Title: PF3D7_0305700 (Ubiquitin-conjugating enzyme E2, putative) in Plasmodium falciparum

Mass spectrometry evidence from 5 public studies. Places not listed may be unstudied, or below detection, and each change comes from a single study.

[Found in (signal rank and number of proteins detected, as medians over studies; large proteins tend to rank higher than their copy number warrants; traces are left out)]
  asexual blood stage (Plasmodium falciparum with Homo sapiens)  no. 460 of 5900 (1 study)
  stage V gametocytes  no. 300 of 2300 (1 study)
  cultured cells (Plasmodium falciparum with Homo sapiens)  no. 450 of 2500 (1 study)
  cultured cells  no. 760 of 3800 (2 studies, 590 to 940)
  gametocytes  no. 1600 of 4300 (1 study)